# Mus musculus A0A140T8K6 60S ribosomal protein L36

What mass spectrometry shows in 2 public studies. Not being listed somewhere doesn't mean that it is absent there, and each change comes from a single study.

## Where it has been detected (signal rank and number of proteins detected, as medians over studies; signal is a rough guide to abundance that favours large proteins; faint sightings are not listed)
- MH22a cells; no. 2600 of 6300 (1 study)

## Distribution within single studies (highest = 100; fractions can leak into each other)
- liver 100, kidney 70, brain 21

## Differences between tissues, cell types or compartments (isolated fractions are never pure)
- kidney vs brain — Mus musculus — 3.4-fold higher (n=2)
- liver vs brain — Mus musculus — 4.9-fold higher (n=2)